== SM 44:1;O3 ==

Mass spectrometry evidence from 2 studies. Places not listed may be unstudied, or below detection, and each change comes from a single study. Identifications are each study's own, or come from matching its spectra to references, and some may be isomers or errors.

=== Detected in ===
- whole body (Haemonchus contortus); 1 study
- kidney (Mus musculus); 1 study
- liver (Mus musculus); 1 study

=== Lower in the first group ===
- Fads2 knockout vs wild type [liver of 8-10 week old male C57BL/6J mice]: 1.8× (n=3)